## Arabidopsis thaliana ENO2, Bifunctional enolase 2/transcriptional activator

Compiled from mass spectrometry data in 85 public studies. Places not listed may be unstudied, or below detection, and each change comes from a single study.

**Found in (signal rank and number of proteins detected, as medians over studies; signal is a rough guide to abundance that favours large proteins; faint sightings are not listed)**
cell suspension culture  #17 of 4800 (1 study)
root  #27 of 4800 (7 studies, 2 to 110)
cultured cells  #24 of 3500 (3 studies, 6 to 54)
seedling  #38 of 3800 (21 studies, middle half 27 to 62)
mature pollen  #43 of 3700 (1 study)
leaf epidermis  #50 of 3700 (1 study)
leaf epidermis (Arabidopsis thaliana with Fusarium graminearum)  #72 of 3600 (1 study)
whole plant  #87 of 4600 (5 studies, 17 to 230)
seedling (Arabidopsis thaliana with Actinacidiphila bryophytorum)  #65 of 2400 (1 study)
seedling (Arabidopsis thaliana with Actinacidiphila cocklensis)  #66 of 2400 (1 study)
seed  #61 of 1400 (3 studies, 56 to 83)
shoot  #110 of 4100 (6 studies, 19 to 150)
embryo  #74 of 1900 (1 study)
rosette  #95 of 2500 (5 studies, 27 to 170)
leaf  #91 of 2100 (17 studies, middle half 73 to 120)
dry seed  #130 of 2800 (1 study)
leaf trichomes  #150 of 940 (1 study)

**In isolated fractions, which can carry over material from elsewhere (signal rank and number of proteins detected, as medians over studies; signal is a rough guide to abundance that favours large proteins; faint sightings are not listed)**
hypocotyl, cytosol  #11 of 2900 (1 study)
cell suspension culture, soluble fraction  #30 of 6000 (1 study)
cotyledon, soluble fraction  #22 of 1800 (1 study)
cultured cells, clathrin-coated vesicles  #49 of 3400 (1 study)
leaf, membranes  #52 of 2000 (2 studies, 15 to 88)
leaf apoplast, apoplastic fluid (Arabidopsis thaliana with Albugo laibachii)  #56 of 2000 (1 study)
leaf, apoplastic fluid  #46 of 1300 (1 study)
leaf, soluble fraction  #60 of 2000 (2 studies, 58 to 62)
leaf apoplast, apoplastic fluid (Arabidopsis thaliana with Albugo candida)  #81 of 2000 (1 study)
seed, polysomes  #140 of 5300 (1 study)
seed, monosomes  #200 of 6300 (1 study)
leaf apoplast, apoplastic fluid  #120 of 1400 (2 studies, 77 to 170)
hypocotyl, membranes  #120 of 910 (1 study)
root, plasma membrane  #300 of 4800 (1 study)
leaf, Golgi apparatus  #140 of 730 (1 study)
inflorescence, nuclei-enriched extract  #330 of 3200 (1 study)
pollen, mitochondria  #170 of 880 (1 study)
leaf, ammonium sulfate fraction  #220 of 1300 (1 study)
leaf nuclei, nuclear extract  #280 of 1600 (1 study)
leaf, cell wall  #410 of 2300 (1 study)
chloroplasts  #1100 of 3700 (1 study)

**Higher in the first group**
simultaneous copper and iron deficiency vs control, in rosette leaves of hydroponically grown Arabidopsis thaliana Col-0 plants: 1.5-fold (n=4)
cold acclimation vs non-acclimated, in apoplastic cell wall-associated proteins extracted with CaCl2 from rosettes of Arabidopsis thaliana accession Col-0: 2.3-fold (n=4)
Cvi-0 vs Col-0, imbibed seeds, monosomal fraction, in seeds of Arabidopsis thaliana accession Cvi-0 vs seeds of Arabidopsis thaliana accession Col-0: 1.9-fold (n=3)

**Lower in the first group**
phosphate vs phosphate-starved, in Arabidopsis thaliana suspension cell cultures: 1.6-fold (n=4)

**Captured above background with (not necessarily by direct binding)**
SCE1-mVenus pull-down vs VAM3-mVenus and SHR-mVenus negative-control pull-downs, in anti-GFP pull-downs from Arabidopsis thaliana root cultures expressing SCE1-mVenus: quantified only in SCE1 control (n=3)
U1 snRNA pull-down vs lacZ control oligonucleotide, in formaldehyde-crosslinked seedlings of Arabidopsis thaliana, snRNA pull-downs with biotinylated antisense oligonucleotides: 5.6-fold (n=3)

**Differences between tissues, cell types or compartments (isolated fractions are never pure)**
purified trichomes vs trichome-depleted leaf, in Arabidopsis thaliana: 3.3-fold lower (n=4)

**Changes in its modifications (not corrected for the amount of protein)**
K65 ubiquitination (K-ε-GG) (P25696): dexamethasone (10 µM, 6 h, VND7 induction) vs mock, in VND7-VP16-GR line, in 10-day-old Arabidopsis thaliana seedlings: 1.9-fold lower (n=4)